**TCDM_00644 (RRM domain-containing protein), Trypanosoma cruzi**

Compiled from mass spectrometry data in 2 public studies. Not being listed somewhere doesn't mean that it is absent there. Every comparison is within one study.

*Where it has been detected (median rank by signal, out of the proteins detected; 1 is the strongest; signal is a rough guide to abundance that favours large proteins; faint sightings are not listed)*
  cultured cells (Trypanosoma cruzi with Rattus norvegicus) | #130 of 3100 (1 study)
  cultured cells | #500 of 3400 (2 studies, 440 to 560)

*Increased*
  metacyclic trypomastigotes vs epimastigotes, in Trypanosoma cruzi Sylvio X10 metacyclic trypomastigotes purified from culture vs Trypanosoma cruzi Sylvio X10 epimastigotes from axenic culture: 1.5x (n=4)
  amastigotes vs epimastigotes, in Trypanosoma cruzi Sylvio X10 amastigotes purified from infected H9-C2 cardiomyocyte cultures vs Trypanosoma cruzi Sylvio X10 epimastigotes from axenic culture: 2.4x (n=4)